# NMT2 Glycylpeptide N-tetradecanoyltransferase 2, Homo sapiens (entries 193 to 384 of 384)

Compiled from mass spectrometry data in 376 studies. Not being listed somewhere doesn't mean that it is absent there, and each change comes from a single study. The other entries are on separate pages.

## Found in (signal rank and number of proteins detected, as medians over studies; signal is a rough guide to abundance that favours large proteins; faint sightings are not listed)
- glioma stem cells; no. 4600 of 8500 (2 studies, 3800 to 5300)
- T-REx-293 cells; no. 4700 of 8900 (1 study)
- JeKo-1 cells; no. 3700 of 5500 (1 study)
- LGG275 astrocytoma cells; no. 3600 of 5300 (1 study)
- iPSC-derived cortical neurons; no. 3700 of 5500 (2 studies, 3100 to 4300)
- low-grade serous ovarian carcinoma cell lines; no. 3700 of 5500 (1 study)
- EA.hy926 cells; no. 4500 of 7900 (2 studies, 3700 to 5300)
- cervical squamous cell carcinoma cells; no. 4000 of 6300 (1 study)
- HEK293 cells; no. 4600 of 8000 (12 studies, middle half 4200 to 5200)
- neural progenitor cells; no. 4200 of 6700 (2 studies, 3300 to 5000)
- SK-N-BE(2) cells; no. 4500 of 7600 (1 study)
- cultured breast cell line; no. 4300 of 6900 (1 study)
- colon organoids; no. 4300 of 6800 (1 study)
- SK-MEL-28 cells; no. 5400 of 11000 (1 study)
- LS1034 cells; no. 4600 of 7900 (1 study)
- RKO cells; no. 4500 of 7300 (1 study)
- Merkel cell carcinoma xenograft tumor (Homo sapiens with Mus musculus); no. 5400 of 11000 (1 study)
- granulosa cells; no. 4000 of 5700 (1 study)
- Huh7 cells; no. 5500 of 11000 (1 study)
- MM.1S cells; no. 4900 of 8300 (1 study)
- KM12C cells; no. 4400 of 6800 (1 study)
- MCF7 and T47D cells; no. 4600 of 7400 (1 study)
- MCF-7 cells; no. 4800 of 7800 (9 studies, middle half 4500 to 4900)
- pancreatic tumor; no. 4900 of 8200 (2 studies, 4800 to 5000)
- LPS141 cells; no. 4400 of 6600 (1 study)
- HepG2 cells; no. 4900 of 8200 (5 studies, 1600 to 5700)
- NCI-H660 cells; no. 5300 of 9500 (1 study)
- K562 cells; no. 4700 of 7500 (9 studies, middle half 3200 to 4800)
- OV81.2 cells; no. 4600 of 7200 (1 study)
- cholangiocytes; no. 4700 of 7500 (1 study)
- PANC-1 cells; no. 5000 of 8400 (1 study)
- colorectal tumor; no. 5500 of 10000 (1 study)
- breast; no. 4700 of 7300 (1 study)
- PC-3 cells; no. 4800 of 7500 (3 studies, 2700 to 5100)
- THP-1 macrophages (Homo sapiens with Vaccinia virus); no. 4700 of 7200 (1 study)
- LS180 cells; no. 5800 of 11000 (1 study)
- RCC4 cells; no. 4400 of 6300 (1 study)
- THP-1 macrophages; no. 4700 of 7100 (1 study)
- JJN-3 cells; no. 5100 of 8400 (1 study)
- pancreatic neuroendocrine neoplasm; no. 4700 of 7000 (1 study)
- kidney tubulointerstitium; no. 4600 of 6800 (1 study)
- TIG-3 cells; no. 4600 of 6700 (1 study)
- KM12SM cells; no. 4600 of 6700 (1 study)
- MEG-01 cells; no. 4800 of 7300 (2 studies, 4700 to 5000)
- SK-MEL-147 cells; no. 5100 of 8000 (1 study)
- AML cells; no. 4600 of 6600 (1 study)
- ovarian tumor; no. 5400 of 8900 (1 study)
- NCI-H929 cells; no. 5300 of 8500 (1 study)
- SNU-C5 cells; no. 5200 of 8000 (1 study)
- SEM cells; no. 5300 of 8100 (1 study)
- SW620 cells; no. 5200 of 7900 (1 study)
- HEK293 Flp-In cells; no. 5400 of 8400 (1 study)
- A375 cells; no. 5600 of 9000 (1 study)
- A549 cells (Homo sapiens with Influenza A virus); no. 5500 of 8600 (1 study)
- SNU-C5 cells (Homo sapiens with Escherichia coli); no. 5700 of 9100 (1 study)
- IMR-90 cells; no. 5200 of 7500 (1 study)
- H441 cells; no. 5300 of 7700 (2 studies, 5100 to 5500)
- prostate cancer cells; no. 5500 of 8400 (2 studies, 4400 to 6600)
- induced pluripotent stem cells; no. 5300 of 7800 (3 studies, 4400 to 6700)
- COR-L24 cells; no. 5700 of 8500 (1 study)
- SK-MEL-2 cells; no. 5600 of 8000 (1 study)
- HMC3 cells; no. 5700 of 8200 (1 study)
- trophectoderm-like cells; no. 6000 of 8600 (1 study)
- D283 Med cells; no. 6500 of 9600 (1 study)
- lymphoma cell lines; no. 6400 of 9100 (1 study)
- iPSC-derived cardiomyocytes; no. 7300 of 11000 (1 study)
- MDA-MB-468 cells; no. 7300 of 11000 (1 study)

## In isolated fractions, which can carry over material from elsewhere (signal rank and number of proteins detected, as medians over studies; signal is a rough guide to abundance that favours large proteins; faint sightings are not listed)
- fibroblasts, organelles (Homo sapiens with Murine respirovirus); no. 1100 of 6700 (1 study)
- fibroblasts, organelles; no. 1100 of 6700 (1 study)
- fibroblasts, cytosol; no. 1400 of 6100 (1 study)
- fibroblasts, cytosol (Homo sapiens with Murine respirovirus); no. 1500 of 5900 (1 study)
- engineered vascular tissue, ECM-enriched extract (guanidine); no. 2300 of 7800 (1 study)

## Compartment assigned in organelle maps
- cytosol, including cytoskeleton; HCC827 cells, NCI-H322 cells
- ribosome; Flp-In 293 cells, SGBS adipocytes

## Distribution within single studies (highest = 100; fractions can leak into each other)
- thyroid cancer cells 100, pleura cancer cell lines 75, kidney cancer cell lines 72, biliary tract cancer cell lines 51, down to bone cancer cell lines 20
- BT-549 cells 100, HCC1569 cells 58, HCC1187 cells 56, HCC70 cells 46, down to SK-BR-3 cells 26
- MDA-MB-157 cells 100, HCC38 cells 68, T47D cells 46, SUM149PT cells 45, down to HCC1419 cells 25
- MDA-MB-231 cells 100, BT-549 cells 83, HCC2157 cells 51, HCC1599 cells 43, down to HCC1937 cells 39
- foreskin fibroblasts 100, embryoid bodies 71, induced pluripotent stem cells 38
- foreskin fibroblasts 100, embryoid bodies 100, embryonic stem cells 55
- foreskin fibroblasts 100, embryoid bodies 58, embryonic stem cells 54
- COG-LL-355h cells 100, ALL-SIL cells 94, TMD5 cells 93, TALL-104 cells 89, down to ALL-PO cells 15
- HUVEC 100, iPSC-derived endothelial cells 38, induced pluripotent stem cells 8
- adipocytes 100, white adipose tissue 71, stromal vascular fraction 47
- RPE1 cells 100, U2OS cells 68, HCT116 cells 56, HEK293T cells 53
- SNU-387 cells 100, PH5CH hepatocytes 45, HLE cells 42, HLF cells 36, down to Hep3B cells 5
- NCI-H1975 cells 100, NCI-H2030 cells 77, BLM cells 58, K562 cells 29, down to A431 cells 15
- MIA PaCa-2 cells 100, AsPC-1 cells 65, SW1990 cells 61, Panc 10.05 cells 19, down to HPAC cells 10
- SNU-387 cells 100, PH5CH cells 46, HLE cells 43, PH5CM-LTb1 cells 42, down to Hep3B cells 5
- ES-2 cells 100, SK-OV-3 cells 50, CaOV3 cells 29, KURAMOCHI cells 28, down to JHOC-5 cells 10
- fractions of MDA-MB-231 cells: small extracellular vesicles 100, blebbisomes 50, motile vesicles 41, large extracellular vesicles 30

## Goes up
- DZNep vs vehicle, SARS-CoV-2 infected — human A549-ACE2 cells — quantified only in SARS-CoV-2 DZNep (n=4)
- SARS-CoV-2 infection (24 h) vs mock — human Calu-3 cells — 1.4x (n=3)
- cortical organoids (IDMA medium) vs undifferentiated iPSCs — 10-week cortical organoids differentiated from human induced pluripotent stem cells vs human induced pluripotent stem cells (UCLiOO017-A-1 line) — quantified only in IDMA organoid (n=3)
- cortical organoids (BrainPhys medium) vs undifferentiated iPSCs — 10-week cortical organoids differentiated from human induced pluripotent stem cells vs human induced pluripotent stem cells (UCLiOO017-A-1 line) — quantified only in BrainPhys organoid (n=3)
- Torin vs DMSO — cultured human cells (FamC set) — 1.4x (n=4)
- embryoid bodies vs iPSCs — embryoid bodies differentiated from human hi12 iPSCs vs human hi12 induced pluripotent stem cells — 1.6x (n=3)
- embryoid body differentiation vs undifferentiated stem cells — embryoid bodies differentiated from human H9 embryonic stem cells vs human H9 embryonic stem cells — 1.8x (n=3)
- 5 µM FRB44 vs untreated — patient-derived GNS166 glioma stem cells cultured as adherent neural stem cell cultures — 1.5x (n=4)
- 5 µM FRB56 vs untreated — patient-derived GNS166 glioma stem cells cultured as adherent neural stem cell cultures — 1.5x (n=4)
- gefitinib-resistant HCC827/GR vs parental HCC827 — human HCC827 lung adenocarcinoma cells — 3x (n=3)
- doxycycline-induced SPG7 E409Q vs uninduced (DMSO) — human HEK cells with inducible His-tagged SPG7 — 1.6x (n=5)
- 14 days on 3D PDMS scaffolds vs day 0 — CD34-positive hematopoietic stem cells from mobilized peripheral blood of healthy donors, expanded in vitro — 1.8x (n=4)
- ionizing radiation-induced senescence vs proliferating cells — human hTERT RPE-1 retinal pigment epithelial cells — 1.7x (n=4)
- Ngn2-induced neurons (18 days) vs hiPSCs — human hiPSC-derived Ngn2-induced neurons vs human hiPSCs — 19x (n=2)
- day 4 vs day 0 of neuronal differentiation — H9 human embryonic stem cells differentiating into induced neurons by NGN2 induction — 1.5x (n=2)
- day 6 vs day 0 of neuronal differentiation — H9 human embryonic stem cells differentiating into induced neurons by NGN2 induction — 1.4x (n=2)
- day 8 vs day 0 of neuronal differentiation — H9 human embryonic stem cells differentiating into induced neurons by NGN2 induction — 2x (n=2)
- day 10 vs day 0 of neuronal differentiation — H9 human embryonic stem cells differentiating into induced neurons by NGN2 induction — 2x (n=2)
- day 12 vs day 0 of neuronal differentiation — H9 human embryonic stem cells differentiating into induced neurons by NGN2 induction — 1.7x (n=2)
- day 7 of neuronal induction vs undifferentiated iPSCs — human iPSC-derived cells carrying doxycycline-inducible NGN2, cultured feeder-free — 4.8x (n=3)
- day 14 of neuronal induction vs undifferentiated iPSCs — human iPSC-derived cells carrying doxycycline-inducible NGN2, cultured feeder-free — 3.7x (n=3)
- iPSC-derived endothelial cells (day 21) vs undifferentiated iPSCs — human iPSC-derived endothelial cells vs human induced pluripotent stem cells — 4.7x (n=3)
- day 17 of differentiation vs day 0 — human induced pluripotent stem cells differentiated into keratinocytes in culture — 1.8x (n=5)
- day 3 of neuronal differentiation vs undifferentiated iPSCs — human KOLF2.1J iPSCs differentiated into neurons in culture — 2.9x (n=5)
- day 7 of neuronal differentiation vs undifferentiated iPSCs — human KOLF2.1J iPSCs differentiated into neurons in culture — 3.1x (n=5)
- day 10 of neuronal differentiation vs undifferentiated iPSCs — human KOLF2.1J iPSCs differentiated into neurons in culture — 2.5x (n=5)
- day 14 of neuronal differentiation vs undifferentiated iPSCs — human KOLF2.1J iPSCs differentiated into neurons in culture — 2.5x (n=5); this study has 2 more such comparisons
- day 21 of differentiation vs day 0 iPSCs — human Ff-I01 iPSCs differentiated into hepatocyte-like cells in 2D culture — 1.9x (n=3)
- day 15 of differentiation vs day 0, wild type — human LUHMES cells differentiated towards neurons in culture — quantified only in WT day 15 (n=3)
- palbociclib (7 days) vs DMSO, serum-free medium for the last 24 h — human MDA-MB-231 breast cancer cells — 1.3x (n=3)
- radioresistant vs parental (radiosensitive) — human MDA-MB-231 triple-negative breast cancer cells — 1.5x (n=3)
- day 120 vs day 40 in hSYN1::dTomato+ neurons — hSYN1::dTomato-positive cells FACS-sorted from telencephalic organoids grown from human H9 dual reporter stem cells — 1.5x (n=3)
- DOT1L inhibitor plus EZH2 inhibitor vs DMSO — human OCI-Ly18 diffuse large B cell lymphoma cells — 1.6x (n=4)
- doxycycline-induced EWSR1-FLI1 knockdown vs untreated — human RD-ES Ewing sarcoma cells with doxycycline-inducible EWSR1-FLI1 shRNA — 2x (n=3)
- day 3 vs day 0 of neuronal induction, 2D culture — human ReNcell neural stem cells differentiated into neurons — 1.6x (n=2)
- day 8 vs day 0 of neuronal induction, 2D culture — human ReNcell neural stem cells differentiated into neurons — 2.2x (n=2)
- day 18 vs day 0 of neuronal induction, 2D culture — human ReNcell neural stem cells differentiated into neurons — 1.6x (n=2)
- 10 µM TBBPA vs DMSO (8 days) — in vitro differentiated human SGBS adipocytes — 1.6x (n=4)
- differentiation for 10 days vs undifferentiated, wild type — human SH-SY5Y neuroblastoma cells — 6.6x (n=3)
- 3D culture vs 2D culture — human SK-HEP-1 hepatocellular carcinoma cells — 2.4x (n=4)
- 4 days vs 0 min of differentiation — human pluripotent stem cells differentiating into cerebral organoids — 1.4x (n=4)
- 8 days vs 0 min of differentiation — human pluripotent stem cells differentiating into cerebral organoids — 1.5x (n=4)
- EZH2 inhibitor vs DMSO — human SU-DHL-6 diffuse large B cell lymphoma cells — 1.7x (n=4)
- acidic pH 6.4 vs pH 7.4, both in hypoxia — human SW1222 colorectal cancer cells — 1.5x (n=3)
- doxycycline-induced EWSR1-FLI1 knockdown vs untreated — human TC-32 Ewing sarcoma cells with doxycycline-inducible EWSR1-FLI1 shRNA — 1.6x (n=3)
- 2% DMSO vs N2B27 medium without DMSO — human naive pluripotent stem cells differentiated in 2D culture toward trophectoderm — 1.7x

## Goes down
- EBV infection (2 days) vs uninfected — primary B cells isolated from human peripheral blood and cultured — 1.4x (n=3)
- EBV infection (4 days) vs uninfected — primary B cells isolated from human peripheral blood and cultured — 1.6x (n=3)
- EBV infection (7 days) vs uninfected — primary B cells isolated from human peripheral blood and cultured — 1.4x (n=3)
- triple-negative breast tumor vs matched adjacent non-tumor tissue — surgically resected breast tissue from patients with triple-negative breast cancer — 2.5x (n=9)
- chronic heat stress 39 °C for 4 days vs 37 °C, wild type — human HEK293T cells — 1.8x (n=3)
- chronic heat stress 39 °C for 4 days vs 37 °C, Hsp90α knockout — human HEK293T cells — 1.6x (n=3)
- PRMT6 knockout vs none, both in JMJD5 knockout cells — human HepG2 cells — 1.6x (n=3)
- HCMV infection (72 h) vs mock, in ZAP knockout cells — human HFF-1 foreskin fibroblasts — 2.2x (n=4)
- RSL3 vs vehicle (DMSO) — human HT-1080 fibrosarcoma cells — 1.3x (n=3)
- iPSC 201B7 vs parental dermal fibroblasts — human induced pluripotent stem cells 201B7 vs human dermal fibroblasts HDF1388 in culture — 3.8x (n=3)
- day 60 vs day 5 of maturation, cTnC D65A mutant — human iPSC-derived cardiomyocytes — quantified only in D65A day 5 (n=3)
- day 7 of differentiation vs day 0 iPSCs — human Ff-I01 iPSCs differentiated into hepatocyte-like cells in 2D culture — 1.5x (n=3)
- differentiation day 4 (96 h) vs proliferating myoblasts (day -1) — immortalized human KM155C25 skeletal muscle satellite cells — 1.4x (n=3)
- day 10 vs day 1 of differentiation, with IGF1 — primary human myotubes differentiated in culture from skeletal muscle myoblasts in serum-free medium — 1.6x (n=4)
- day 59 duct-like organoids vs day 13 pancreatic progenitors — pancreatic cells differentiated in vitro from human embryonic stem cell line HUES8 — 1.5x (n=3)
- 500 nM brequinar (7 days) vs DMSO — human PaTu-8902 pancreatic cancer cells — 1.3x (n=3)
- 5 uM brequinar (7 days) vs DMSO — human PaTu-8902 pancreatic cancer cells — 1.4x (n=3)
- MPP8 knockout vs non-targeting control — human SK-N-BE2 neuroblastoma cells expressing Cas9 — 1.5x (n=3)
- 10 µM L41 (72 h) vs untreated — human U251 glioblastoma cells — 1.6x (n=3)
- 10 µM ALGERNON (72 h) vs untreated — human U251 glioblastoma cells — 1.5x (n=3)
- 1 mM glyoxal (48 h) vs untreated — primary human umbilical vein endothelial cells (HUVEC) cultured in vitro — 1.5x (n=4)

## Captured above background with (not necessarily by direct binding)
- CAR-BirA BioID vs control construct — streptavidin pull-downs from human 16HBE bronchial epithelial cells — quantified only in CAR-BirA (n=4)
- sHA1 pull-down vs biotin alone — pull-downs with NeutrAvidin beads from lysates of human bone marrow stromal cells — quantified only in sHA1 (n=5)
- heparin pull-down vs biotin alone — pull-downs with NeutrAvidin beads from lysates of human bone marrow stromal cells — quantified only in heparin (n=5)
- organic solvent extraction followed by Ti4+-IMAC capture vs total cell lysate — human 293T cells — quantified only in Ti4+-IMAC capture (n=3)

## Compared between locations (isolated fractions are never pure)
- primary adipocytes vs stromal vascular fraction — Homo sapiens — 2x higher (n=7)
- blood outgrowth endothelial cells vs umbilical vein endothelial cells, both untreated — Homo sapiens — 2x higher (n=3)
- nucleus vs cytosol, resting cells — Homo sapiens CD4+ T cells — 2.9x lower (n=3)
- membrane/organelle fraction vs cytosol, resting cells — Homo sapiens CD4+ T cells — 2.7x lower (n=3)
- isolated cerebral vessels vs bulk cortical tissue — cortical brain tissue of healthy adult humans — 2.5x lower (n=4)
- fibroblasts vs iPSCs — Homo sapiens — 2.6x higher (n=3)
- foreskin fibroblasts vs H9 embryonic stem cells — Homo sapiens — 1.8x higher (n=3)
- foreskin fibroblasts vs HS980 embryonic stem cells — Homo sapiens — 1.8x higher (n=3)
- immortalized HCMEC/D3 cells vs primary HBMVEC — Homo sapiens — 1.6x lower (n=3)
- HepG2 cells vs PH5CH hepatocytes — Homo sapiens — 1.9x lower (n=3)
- HUVECs vs iPSCs — Homo sapiens — 12x higher (n=3)
- liver sinusoidal endothelial cells vs hepatocytes — Homo sapiens — 3.7x higher (n=3)
- MoVes vs small EVs — extracellular vesicles from human MDA-MB-231 breast cancer cells — 2.2x lower (n=3)
- nucleus vs cytosol — human neural stem cells — 1.6x lower (n=4)
- whole adipose tissue vs stromal vascular fraction — Homo sapiens — 1.5x higher (n=7)

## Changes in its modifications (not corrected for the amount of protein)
- S38 phosphorylation (O60551): activation for 6 h vs unstimulated — human Jurkat T cells — 1.8x lower (n=3)
- S38 phosphorylation (O60551): cisplatin for 24 h vs untreated, V5 control cells — human OVCAR5 ovarian cancer cells — 1.5x lower (n=4)
- S38 phosphorylation (O60551): cisplatin for 24 h vs untreated, V5-CT45 cells — human OVCAR5 ovarian cancer cells — 2.1x lower (n=4)
- S38 phosphorylation (O60551): vvDD-IL2 vaccinia virus infection vs mock — human PANC-1 pancreatic carcinoma cells — 1.5x lower (n=4)
- S38 phosphorylation (O60551): USP7 inhibitor (4 h) vs untreated — human retinal pigment epithelial cells — 1.4x lower (n=2)
- S38 phosphorylation (O60551): okadaic acid vs untreated — human retinal pigment epithelial cells — 1.6x lower (n=3)
- S38 phosphorylation (O60551): 2 µM rosiglitazone vs solvent control — differentiated human SGBS adipocytes at day 12 — 8.5x higher (n=4)
- S38 phosphorylation (O60551): 4 days vs 0 min of differentiation — human pluripotent stem cells differentiating into cerebral organoids — 1.9x higher (n=4)
- S38 phosphorylation (O60551): 8 days vs 0 min of differentiation — human pluripotent stem cells differentiating into cerebral organoids — 2x higher (n=4)
- S66 phosphorylation (O60551): CT45 siRNA vs control siRNA, untreated — human 59M ovarian cancer cells — 1.7x higher (n=4)
- S66 phosphorylation (O60551): 10 µM ALGERNON (72 h) vs untreated — human U251 glioblastoma cells — 1.6x lower (n=4)
- S68 phosphorylation (O60551): 10 µM ALGERNON (72 h) vs untreated — human U251 glioblastoma cells — 1.6x lower (n=4)
- S70 phosphorylation (O60551): CT45 siRNA vs control siRNA, untreated — human 59M ovarian cancer cells — 1.7x higher (n=4)
- S70 phosphorylation (O60551): cisplatin for 24 h vs untreated, V5-CT45 cells — human OVCAR5 ovarian cancer cells — 1.7x higher (n=4)
- T64 and/or S72 phosphorylation (O60551): brigatinib (2.5 µM, 24 h) vs untreated — human OVCAR-8 ovarian cancer cells — 1.9x higher (n=3)